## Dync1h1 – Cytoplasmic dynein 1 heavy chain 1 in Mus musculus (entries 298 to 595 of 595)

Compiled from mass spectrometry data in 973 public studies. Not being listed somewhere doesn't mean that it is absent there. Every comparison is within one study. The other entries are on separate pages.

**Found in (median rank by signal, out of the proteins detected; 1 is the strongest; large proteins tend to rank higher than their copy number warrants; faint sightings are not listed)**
- Pfa1 embryonic fibroblasts  #390 of 1900 (1 study)
- skeletal muscle fibers  #320 of 1200 (2 studies, 170 to 460)
- bone marrow-derived macrophages (Mus musculus with Mycobacterium avium)  #420 of 2100 (1 study)
- intestine  #700 of 6000 (4 studies, 36 to 1100)
- colon secretory progenitor cells  #310 of 1100 (1 study)
- cochlea  #330 of 1300 (1 study)
- RAW264.7 cells  #650 of 4900 (5 studies, 69 to 1200)
- soleus muscle  #560 of 3500 (8 studies, middle half 380 to 670)
- ileum (Mus musculus with Schistosoma mansoni)  #310 of 1100 (1 study)
- pelvis  #740 of 6100 (1 study)
- femur  #760 of 6200 (1 study)
- brown adipose tissue  #630 of 4300 (11 studies, middle half 250 to 740)
- Paneth cells (Mus musculus with Salmonella enterica)  #670 of 4600 (1 study)
- Paneth cells  #690 of 4600 (1 study)
- splenic CD4+ T cells  #420 of 1700 (1 study)
- J774A.1 cells  #580 of 3200 (2 studies, 270 to 890)
- pancreatic cancer organoids  #740 of 5100 (1 study)
- small cell lung cancer cells  #790 of 5700 (1 study)
- skeletal muscle  #600 of 3300 (15 studies, middle half 130 to 740)
- RIL-175 cells  #460 of 1900 (1 study)
- liver  #730 of 4600 (92 studies, middle half 290 to 1100)
- peritoneal macrophages  #890 of 6800 (1 study)
- C2C12 myoblasts  #450 of 1700 (1 study)
- subcutaneous white adipose tissue  #850 of 6100 (3 studies, 530 to 960)
- nucleus pulposus  #720 of 4300 (1 study)
- CD8+ T cells  #900 of 6500 (15 studies, middle half 360 to 1100)
- tear fluid  #410 of 1300 (2 studies, 300 to 520)
- superior mesenteric artery  #560 of 2400 (1 study)
- immortalized bone marrow-derived macrophages  #770 of 4400 (5 studies, 57 to 930)
- gonadal adipose tissue  #940 of 6400 (1 study)
- leukemia stem cells  #920 of 6100 (2 studies, 890 to 940)
- gastrocnemius muscle  #680 of 3100 (6 studies, 260 to 870)
- BMA3.1A7 cells  #940 of 5500 (1 study)
- subcutaneous adipose tissue  #1000 of 6200 (2 studies, 400 to 1600)
- liver-recruited macrophages  #880 of 4600 (1 study)
- mammary tumor cells  #690 of 2800 (2 studies, 260 to 1100)
- Hoxb8 progenitor cells  #920 of 4800 (1 study)
- hematopoietic stem cells  #530 of 1500 (3 studies, 160 to 630)
- small intestine epithelium  #890 of 4200 (2 studies, 480 to 1300)
- Hoxb8-derived neutrophils  #860 of 3900 (1 study)
- hematopoietic progenitor cells  #1100 of 6600 (1 study)
- pre-B cells  #780 of 3000 (2 studies, 240 to 1300)
- mast cells  #1200 of 6600 (1 study)
- saliva  #750 of 2700 (1 study)
- J774A.1 cells (Mus musculus with Mycobacterium smegmatis)  #300 of 430 (1 study)
- rectus femoris muscle  #760 of 2700 (1 study)
- tibialis anterior muscle  #650 of 1900 (4 studies, 550 to 770)
- neuroblastoma tumor  #1300 of 8200 (2 studies, 390 to 2300)
- marginal zone B cells  #1100 of 4900 (1 study)
- splenic marginal zone B cells  #1100 of 4900 (1 study)
- prostate  #880 of 3100 (2 studies, 830 to 940)
- splenic red pulp macrophages  #1300 of 6400 (1 study)
- visceral adipose tissue  #1400 of 6300 (2 studies, 410 to 2300)
- LSK hematopoietic stem and progenitor cells  #710 of 1500 (1 study)
- cecal submucosal edema  #850 of 2100 (1 study)
- hepatocytes  #1400 of 5300 (4 studies, 37 to 2600)
- oocytes and preimplantation embryos  #990 of 2600 (1 study)
- primary hepatocytes  #1400 of 4900 (2 studies, 1100 to 1700)
- activated T cells  #970 of 2300 (1 study)
- hippocampal graft (Homo sapiens with Mus musculus)  #1800 of 7600 (1 study)
- blood plasma  #1000 of 2400 (1 study)
- cerebrospinal fluid  #1200 of 1800 (1 study)
- mammary xenograft tumor (Homo sapiens with Mus musculus)  #2600 of 8100 (1 study)
- reticulocytes  #1500 of 2500 (1 study)
- pancreatic ductal adenocarcinoma xenograft (Homo sapiens with Mus musculus)  #1800 of 2800 (1 study)

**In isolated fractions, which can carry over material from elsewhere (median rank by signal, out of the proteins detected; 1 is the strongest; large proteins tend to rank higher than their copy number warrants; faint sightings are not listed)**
- embryonic fibroblasts, chromatin gradient fraction 2  #1 of 1900 (1 study)
- embryonic fibroblasts, chromatin gradient fraction 3  #1 of 990 (1 study)
- dermal microvascular endothelial cells, extracellular vesicles  #4 of 3300 (1 study)
- primary myoblasts, cytoplasm  #6 of 3800 (1 study)
- cerebral cortex, synaptosomes  #8 of 4800 (3 studies, 8 to 390)
- TKE2 cells, extracellular vesicles  #6 of 1200 (1 study)
- brain, synaptic vesicles  #11 of 3100 (1 study)
- macrophages, ribosomes  #8 of 1400 (1 study)
- brain, synaptoneurosomes  #15 of 4300 (1 study)
- hippocampus, FACS-sorted mossy fiber synaptosomes  #12 of 2400 (1 study)
- MH-S cells, extracellular vesicles  #17 of 4300 (1 study)
- spinal cord, insoluble fraction  #18 of 3800 (1 study)
- brain, membranes  #19 of 3900 (3 studies, 9 to 400)
- retina photoreceptor segments, photoreceptor segments  #19 of 3000 (1 study)
- pancreas, soluble fraction  #25 of 4000 (1 study)
- neocortex, 80S ribosomes  #19 of 2200 (1 study)
- gastrocnemius muscle, soluble fraction  #30 of 4300 (1 study)
- cerebral cortex, synaptic fraction  #20 of 1700 (1 study)
- hippocampus, autophagic vesicles  #21 of 1800 (1 study)
- cerebral cortex, synaptoneurosomes  #42 of 5500 (2 studies, 3 to 80)
- SCLC cells, extracellular vesicles  #27 of 2300 (1 study)
- forebrain, integral membranes  #25 of 1900 (1 study)
- embryonic fibroblasts, membranes  #38 of 3700 (1 study)
- cerebral cortex, synaptic membranes  #23 of 1100 (1 study)
- testis, 80S ribosomes  #26 of 1400 (1 study)
- retina outer nuclear layer, outer nuclear layer  #40 of 3200 (1 study)
- heart, decellularized extracellular matrix  #40 of 2600 (1 study)
- epiblast stem cells, chromatin  #53 of 4000 (1 study)
- spleen, integral membranes  #42 of 2200 (1 study)
- heart left ventricle, soluble fraction  #59 of 3800 (1 study)
- intestine, integral membranes  #47 of 1900 (1 study)
- 4T1 cells, extracellular vesicles  #36 of 1100 (1 study)
- astrocytes, culture medium  #68 of 3400 (1 study)
- striatum synaptosomes, synaptosomes  #59 of 2500 (1 study)
- RAW264.7 osteoclast-like cells, extracellular vesicles  #30 of 610 (1 study)
- lung, soluble fraction  #54 of 1900 (1 study)
- brain, amyloid plaques  #34 of 610 (1 study)
- lens, membranes  #26 of 330 (1 study)
- cortical neurons, axons  #49 of 1100 (1 study)
- C2C12 cells, extracellular vesicles  #35 of 540 (1 study)
- J774 macrophages, light membranes  #84 of 3100 (1 study)
- intestinal organoids, mitochondria  #81 of 2700 (1 study)
- early differentiated embryonic stem cells, chromatin  #110 of 4200 (1 study)
- embryonic stem cells, nucleus  #110 of 4200 (3 studies, 26 to 980)
- MIN6 cells, extracellular vesicles  #58 of 1100 (1 study)
- brain, myelin  #58 of 1000 (3 studies, 47 to 97)
- brain, extracellular vesicles  #83 of 2100 (3 studies, 30 to 700)
- lung, insoluble fraction  #81 of 2000 (1 study)
- neocortex, polysomes  #81 of 2000 (1 study)
- liver, post-nuclear supernatant  #120 of 3800 (1 study)
- cortical neurons, membranes  #86 of 1900 (1 study)
- synaptosomes  #100 of 2300 (2 studies, 72 to 130)
- embryonic fibroblasts, cytoplasm  #95 of 2000 (1 study)
- lung, extracellular vesicles  #110 of 2600 (1 study)
- brain endothelial cells, extracellular vesicles  #150 of 4900 (1 study)
- 4T1 cells, big extracellular vesicles  #55 of 620 (1 study)
- brain, synaptosomes  #94 of 1800 (1 study)
- embryonic stem cells, cytosol  #130 of 3300 (1 study)
- brain, ribosomes  #43 of 340 (1 study)
- urinary bladder, integral membranes  #100 of 1800 (1 study)
- embryonic stem cells, ribosome pellet  #64 of 730 (1 study)
- skeletal muscle, cytosol  #96 of 1500 (1 study)
- B16-F1 cells, extracellular vesicles  #95 of 1500 (1 study)
- cerebellar neurons, axons  #84 of 1100 (1 study)
- C2C12 cells, cytoplasm  #210 of 6900 (1 study)
- MC3T3-E1 osteoblasts, extracellular vesicles  #67 of 650 (1 study)
- striatum, synaptosomes  #170 of 4300 (2 studies, 120 to 220)
- kidney, extracted fraction  #130 of 2300 (1 study)
- M1 myeloid leukemia cells, cell surface  #77 of 800 (1 study)
- MC3T3-E1 cells, matrix vesicles  #110 of 1600 (1 study)
- cortical cultures, culture medium (Mus musculus with Human alphaherpesvirus 1)  #140 of 2600 (1 study)
- brain, mitochondria  #150 of 2700 (2 studies, 140 to 160)
- embryonic stem cells, nuclear extract  #160 of 3200 (2 studies, 120 to 200)
- retina, membranes  #160 of 2600 (2 studies, 17 to 310)
- cortical neuron neurites, neurites  #220 of 4500 (1 study)
- reprogrammed hepatocytes, culture medium  #140 of 1700 (1 study)
- C2C12 myotubes, culture medium  #120 of 1200 (1 study)
- iKras PDAC cells, OOPS organic phase  #180 of 2600 (1 study)
- cortical neuron soma, soma  #260 of 5800 (1 study)
- brown adipose tissue, mitochondria  #180 of 2700 (2 studies, 44 to 320)
- striatum, crude synaptosomes  #100 of 830 (1 study)
- 4T1 cells, small extracellular vesicles  #210 of 3300 (2 studies, 150 to 270)
- bone marrow-derived macrophages, extracellular vesicles  #110 of 830 (1 study)
- B16-F1R2 cells, extracellular vesicles  #150 of 1500 (1 study)
- C2C12 cells, nucleus  #300 of 5800 (1 study)
- hippocampus, cytosol  #350 of 7800 (1 study)
- kidney, integral membranes  #170 of 1700 (1 study)
- lung, integral membranes  #190 of 2200 (1 study)
- AML12 cells, extracellular vesicles  #66 of 240 (1 study)
- splenic dendritic cells, intracellular compartment  #170 of 1500 (1 study)
- cerebral cortex, cytosol  #400 of 8200 (1 study)
- embryonic stem cells, ribosome-associated proteins  #120 of 730 (1 study)
- lung, nuclear extract  #390 of 7400 (1 study)
- cerebellum, synaptic membranes  #250 of 3000 (1 study)
- hippocampus, plaque penumbra 2  #97 of 440 (1 study)
- liver, cytoplasm  #380 of 6600 (1 study)
- cortical cultures, culture medium  #240 of 2500 (1 study)
- 3T3-J2 fibroblasts, culture medium  #160 of 1100 (1 study)
- splenic dendritic cells, plasma membrane  #180 of 1400 (1 study)
- brain, nucleus  #280 of 3100 (1 study)
- brain endothelial cells, culture medium  #230 of 2000 (1 study)
- bronchoalveolar lavage fluid, extracellular vesicles  #95 of 330 (1 study)
- brain and spinal cord, myelin  #350 of 4400 (1 study)
- 9091 pancreatic cancer cells, culture medium  #280 of 2700 (1 study)
- B16-F10 cells, extracellular vesicles  #200 of 1400 (2 studies, 140 to 260)
- GT1-7 cells, light organelle pellet  #320 of 3500 (1 study)
- bone marrow-derived dendritic cells, phagosomes  #270 of 2300 (1 study)
- Tm1 cells, culture medium  #180 of 940 (1 study)
- pancreatic cancer cells, cell surface  #140 of 590 (1 study)
- cytotoxic T cells, extracellular vesicles  #200 of 1100 (2 studies, 71 to 320)
- frontal cortex, synaptosomes  #330 of 3000 (1 study)
- inferior colliculus, synaptosome-enriched P2 fraction  #410 of 4700 (1 study)
- hippocampus, synaptic membranes  #330 of 2900 (1 study)
- heart, membranes  #380 of 3800 (2 studies, 64 to 690)
- cancer-associated fibroblasts, culture medium  #360 of 3400 (1 study)
- embryonic stem cells, mitotic chromosomes  #340 of 3100 (1 study)
- 67NR cells, extracellular vesicles  #140 of 510 (1 study)
- striatum, extracellular vesicles  #180 of 790 (1 study)
- striatum, synaptic membranes  #340 of 3000 (1 study)
- pancreatic cancer cells, culture medium  #340 of 2800 (1 study)
- pancreas, extracellular matrix-enriched fraction  #220 of 1200 (1 study)
- RAW264.7 cells, phagosomes  #340 of 2800 (1 study)
- prostate dorsolateral lobe, extracellular matrix  #230 of 1200 (1 study)
- bone marrow, cytoplasm  #570 of 7300 (1 study)
- skeletal muscle, myofibrillar fraction  #230 of 1100 (1 study)
- E0771 LM2 cells, plasma membrane  #400 of 3300 (1 study)
- 8661 pancreatic cancer cells, culture medium  #360 of 2600 (1 study)
- bone marrow-derived macrophages, culture medium  #250 of 1200 (1 study)
- pluripotent stem cells, chromatin  #550 of 5600 (1 study)
- prefrontal cortex, synaptic membranes  #410 of 3100 (1 study)
- gonadal white adipocytes, culture medium  #620 of 6900 (1 study)
- small intestinal epithelial cells, cytosol  #530 of 4900 (1 study)
- tail tendon, high salt/SDS extract  #260 of 1100 (1 study)
- Melan-A cells, extracellular vesicles  #220 of 830 (1 study)
- tail tendon, soluble fraction  #400 of 2600 (1 study)
- forebrain excitatory neurons, nucleus  #370 of 2100 (1 study)
- placenta, extracellular vesicles  #280 of 1200 (1 study)
- pachytene/diplotene/diakinesis spermatocytes, chromatin  #370 of 2000 (1 study)
- iKras PDAC cells, RNA-bound proteins (OOPS interface)  #380 of 2200 (1 study)
- hippocampus, synaptosomes  #530 of 3900 (6 studies, 8 to 570)
- skeletal muscle, insoluble fraction  #360 of 1800 (1 study)
- brain, pericentric heterochromatin  #460 of 2800 (1 study)
- T-cell blasts, T-cell immunological synaptosomes  #500 of 3300 (1 study)
- leptotene/zygotene spermatocytes, chromatin  #360 of 1700 (1 study)
- cultured cancer cell lines, extracellular vesicles  #330 of 1400 (1 study)
- bone marrow, membranes  #830 of 8500 (1 study)
- bone marrow neutrophils, neutrophil extracellular traps  #620 of 4600 (1 study)
- small intestinal epithelial cells, membranes  #730 of 6400 (1 study)
- embryonic stem cells, chromatin  #560 of 3500 (3 studies, 320 to 1000)
- T-cell blasts, exosomes  #540 of 3100 (1 study)
- liver, nucleus  #520 of 2800 (1 study)
- Engelbreth-Holm-Swarm sarcoma, extracellular matrix  #410 of 1600 (1 study)
- heart, mitochondria  #520 of 2500 (2 studies, 200 to 840)
- liver, extracellular vesicles  #400 of 1400 (1 study)
- GT1-7 cells, mitochondria  #640 of 3400 (1 study)
- kidney, nuclear extract  #960 of 7200 (1 study)
- bone marrow neutrophils, neutrophil extracellular traps (Mus musculus with SFTS virus)  #750 of 4200 (1 study)
- bone marrow-derived macrophages, phagosomes  #550 of 2100 (1 study)
- mesothelial cells, cytosol  #800 of 4200 (1 study)
- induced regulatory T cells, cell surface  #630 of 2400 (1 study)
- mesothelial cells, membranes  #1000 of 6000 (1 study)
- primary hepatocytes, culture medium  #750 of 2900 (1 study)
- hepatic stellate cells, cytosol  #790 of 3100 (1 study)
- skeletal muscle, soluble fraction  #830 of 3100 (1 study)
- stem cells, chromatin  #980 of 4300 (1 study)
- brown adipocytes, mitochondria  #860 of 3200 (1 study)
- liver, nuclear extract  #1200 of 6500 (1 study)
- brain microvessels, microvascular fragments  #1500 of 9100 (1 study)
- hepatic stellate cells, membranes  #1100 of 3900 (1 study)

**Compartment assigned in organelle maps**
- cytosol  RAW264.7 cells
- cytoplasm  liver

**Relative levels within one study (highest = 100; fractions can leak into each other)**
- brain 100, kidney 50, liver 34
- thymus 100, spleen 90, kidney 43, lung 42
- cultured microglia 100, BV-2 cells 62, microglia 35
- brain 100, kidney 59, liver 43
- brain 100, lung 81, stomach 57, spleen 46, down to skeletal muscle 11
- dorsal root ganglion 100, dorsal spinal cord 79, sciatic nerve 73, paw skin 44
- fractions of 4T1 cells: small extracellular vesicles 100, large extracellular vesicles 95, blebbisomes 68, 2800 g pellet 58, down to motile vesicles 7

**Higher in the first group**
- mouse kidney medullary (KM) cells; ethanol vs untreated, in wild-type cells: 1.8-fold (n=3)
- mouse kidney medullary (KM) cells; ethanol vs untreated, in Bbs4 knockout cells: 1.9-fold (n=3)
- whole lenses of postnatal day 30 C57BL/6J mice vs whole lenses of postnatal day 1 C57BL/6J mice; postnatal day 30 vs postnatal day 1, wild type: 1.4-fold (n=3)
- liver of LAP-tTA/tetO-MYC mice; MYC-driven hepatocellular carcinoma (MYC on) vs normal liver (MYC off): 2.3-fold (n=9)
- livers of adult female mice after 24 h fasting; hepatocyte Tsc1 knockout with RagA GTP vs wild type: 1.3-fold (n=4)
- primary hepatocytes isolated from liver of adult male C57BL/6NTac mice and 2D-cultured vs liver of adult male C57BL/6NTac mice; 24 h 2D culture of primary hepatocytes vs whole liver: 2.4-fold (n=8)

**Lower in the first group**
- conditioned medium of lethally irradiated mouse 3T3-J2 fibroblast feeder cells; low-quality vs standard-quality feeder layer, medium at 6 h: 2.8-fold (n=3)
- conditioned medium of lethally irradiated mouse 3T3-J2 fibroblast feeder cells; low-quality vs standard-quality feeder layer, medium at 16 h: 2.2-fold (n=3)
- blastocysts from C57BL/6J female x PWK/PhJ male mice, cultured in vitro from 8-cell embryos vs full-grown oocytes of C57BL/6J female mice; blastocyst vs full-grown oocyte: 1.9-fold (n=2)
- conditioned medium (secretome) of cultured wild-type mouse bone marrow-derived macrophages; M1 polarisation vs M0, wild-type macrophages: 1.8-fold (n=4)
- cochleae of male BALB/c mice vs cochleae of adult male BALB/c mice; neonatal vs normal-hearing adult: 8.3-fold (n=3)
- EpCAM+ colonic epithelial cells sorted from distal colon of C57BL/6 mice; wild-type C. rodentium-attached cells (6 dpi) vs uninfected: 1.7-fold (n=3)
- EpCAM+ colonic epithelial cells sorted from distal colon of C57BL/6 mice; CRM12 C. rodentium-attached cells (6 dpi) vs uninfected: 1.6-fold (n=3)
- conditioned Opti-MEM medium (secretome) of doxycycline-induced Cas9 mouse embryonic fibroblasts; Dmxl1 and Dmxl2 double knockout vs control sgRNA: 2.5-fold (n=5)
- ribosome-associated proteins enriched by RAPIDASH from mouse E14 embryonic stem cells vs ribosome-containing sucrose cushion pellet from mouse E14 embryonic stem cells; RAPIDASH eluate vs sucrose cushion pellet: 1.5-fold (n=3)
- heart tissue of mice; heterozygous Chchd10 mutant knock-in vs wild type: 1.3-fold (n=4)
- intestinal epithelial cells isolated from the colon of mice; wild-type Citrobacter rodentium infection vs uninfected: 1.4-fold (n=2)
- matrix vesicles isolated from extracellular matrix of MC3T3-E1 mouse osteoblast cultures; day 21 vs day 7 of osteogenic differentiation: 1.4-fold (n=3)

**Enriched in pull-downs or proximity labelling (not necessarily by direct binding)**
- brain tissue of wild-type and R6/2 Huntington's disease model mice, co-immunoprecipitation; anti-RBM5 mouse antibody pull-down vs no-antibody control, R6/2 model: quantified only in HD RBM5 mouse Ab (n=4)
- streptavidin pull-downs of biotinylated proteins from BV-2 mouse microglia expressing TurboID alone vs streptavidin pull-downs of biotinylated proteins from untransduced BV-2 mouse microglia; TurboID-expressing cells vs untransduced cells, both with biotin and PBS: 24-fold (n=3)
- cerebral cortex of E18.5 mouse embryos; anti-Menin pull-down vs control IgG pull-down: 96-fold (n=2)
- anti-HDAC6 pull-downs from mouse fibroblast cells; HDAC6 pull-down in wild-type vs HDAC6 knockout cells, both treated with cytochalasin D: 3.9-fold (n=3)
- anti-FLAG pull-downs from conditionally immortalized mouse podocytes (hsMPs) expressing 3XFLAG-tagged protein; 3XFLAG-TAZ pull-down vs 3XFLAG-Ruby pull-down: quantified only in TAZ bait (n=5)
- streptavidin pull-downs from quadriceps muscle of adult mice; titin-BioID knock-in vs wild type: 6.5-fold (n=3)

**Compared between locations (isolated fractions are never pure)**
- Mus musculus 4T1 cells; big EVs vs small EVs: 3.9-fold higher (n=3)
- extracellular vesicles from mouse 4T1 breast cancer cells; MoVes vs small EVs: 13-fold lower (n=3)
- extracellular vesicles from mouse 4T1 breast cancer cells; MoVes vs large EVs: 16-fold lower (n=3)
- Mus musculus; brain capillary fraction vs whole brain lysate: 2.3-fold lower (n=4)
- Mus musculus; isolated brain endothelial cells vs full brain tissue: 2-fold lower (n=4)
- Mus musculus; GFP-positive interneurons vs GFP-negative cells, both from sham mice: 1.8-fold lower (n=6)
- Mus musculus; kidney vs brain: 2-fold lower (n=2)
- Mus musculus; kidney vs brain: 1.7-fold lower (n=2)
- Mus musculus; liver vs brain: 2.9-fold lower (n=2)
- Mus musculus; liver vs brain: 2.3-fold lower (n=2)
- Mus musculus membranes; lung vs liver: 130-fold higher (n=3)
- Mus musculus nuclear extract; lung vs liver, ZT7: 2.3-fold higher (n=3)
- Mus musculus nuclear extract; lung vs liver, ZT10: 2.9-fold higher (n=3)
- mouse neural stem cells; nucleus vs cytosol: 1.7-fold lower (n=4)
- Mus musculus; outer nuclear layer vs photoreceptor segments, in control mice: 2.3-fold lower (n=6)
- myosin-heavy-chain-immunolabeled, laser-microdissected skeletal muscle fibers from soleus and tibialis anterior of wild-type mice; type IIa vs type I fibers: 1.5-fold lower (n=13)
- myosin-heavy-chain-immunolabeled, laser-microdissected skeletal muscle fibers from soleus and tibialis anterior of wild-type mice; type IIb vs type I fibers: 1.9-fold lower (n=15)
- myosin-heavy-chain-immunolabeled, laser-microdissected skeletal muscle fibers from soleus and tibialis anterior of wild-type mice; type IIx vs type I fibers: 2.4-fold lower (n=13)
- Mus musculus T-cell blasts; TIS vs parental cell lysate: 1.9-fold lower (n=3)

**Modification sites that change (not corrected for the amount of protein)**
- S1228 phosphorylation (Q9JHU4): liver of mice; long-acting glucagon analogue vs vehicle, chow diet: 6.7-fold higher (n=4)
- S1228 phosphorylation (Q9JHU4): liver of mice; long-acting glucagon analogue vs vehicle, wild type on high-fat diet: 5.1-fold higher (n=4)
- S4366 phosphorylation (Q9JHU4): mouse Ba/F3 pro-B cells expressing JAK2; ruxolitinib and EPO vs EPO alone, wild-type JAK2: quantified only in WT EPO (n=4)
- S4366 phosphorylation (Q9JHU4): Erk1-knockout, Erk2-null mouse embryonic stem cells expressing analogue-sensitive Erk2 Q103A and inducible cRAF-ErT2; 4OHT induction of cRAF-ErT2 (2 h) vs non-induced, both with DMSO: 2-fold higher (n=3)
- S4366 phosphorylation (Q9JHU4): hippocampus of adult male C57BL/6N mice; pilocarpine-induced status epilepticus vs mock treatment, both 4 h after, diazepam given to both: 1.4-fold higher (n=4)
- S4366 phosphorylation (Q9JHU4): liver of mice; long-acting glucagon analogue vs vehicle, chow diet: 4.4-fold higher (n=4)
- S4366 phosphorylation (Q9JHU4): mouse NMuMG mammary epithelial cells stably expressing the indicated construct; Fgfr2 lacking exon 18 overexpression vs GFP: 2.7-fold higher (n=4)
- S4366 phosphorylation (Q9JHU4): mouse NMuMG mammary epithelial cells stably expressing the indicated construct; Fgfr2 lacking exon 18 vs full-length Fgfr2: 2.3-fold higher (n=4)
- S4366 phosphorylation (Q9JHU4): mouse NMuMG mammary epithelial cells stably expressing the indicated construct; Fgfr2 lacking exon 18 fused to Bicc1 vs full-length Fgfr2 fused to Bicc1: 1.9-fold higher (n=3)
- S4368 phosphorylation (Q9JHU4): hippocampus of adult male C57BL/6N mice; pilocarpine-induced status epilepticus vs mock treatment, both 4 h after, diazepam given to both: 2.1-fold higher (n=4)
- T4364 phosphorylation (Q9JHU4): hippocampus of adult male C57BL/6N mice; pilocarpine-induced status epilepticus vs mock treatment, both 4 h after, diazepam given to both: 1.5-fold higher (n=4)
- T4367 phosphorylation (Q9JHU4): hippocampus of adult male C57BL/6N mice; pilocarpine-induced status epilepticus vs mock treatment, both 4 h after, diazepam given to both: 1.8-fold higher (n=4)